## Chlamydomonas reinhardtii malate dehydrogenase (MDH1) [Cre03.g194850.t1.2]

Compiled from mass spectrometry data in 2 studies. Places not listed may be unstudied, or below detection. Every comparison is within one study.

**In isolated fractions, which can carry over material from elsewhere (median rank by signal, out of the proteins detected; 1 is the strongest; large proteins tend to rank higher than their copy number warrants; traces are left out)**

- chloroplasts, low-density membrane	rank 29 of 210 (1 study)
- cultured cells, thylakoid membranes	rank 100 of 1300 (1 study)
- chloroplasts, thylakoid membranes	rank 98 of 380 (1 study)